**TTC38 (Tetratricopeptide repeat domain 38), Chlorocebus sabaeus [A0A0D9QZ15]**

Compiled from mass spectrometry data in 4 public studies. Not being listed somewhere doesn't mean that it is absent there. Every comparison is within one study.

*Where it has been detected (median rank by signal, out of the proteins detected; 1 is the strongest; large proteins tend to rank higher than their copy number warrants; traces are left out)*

COS-7 cells	#1300 of 7900 (1 study)
Vero E6 cells	#2900 of 5100 (2 studies, 2600 to 3200)
Vero E6 cells (Chlorocebus sabaeus with Severe acute respiratory syndrome coronavirus 2)	#2900 of 4400 (3 studies, 2600 to 3500)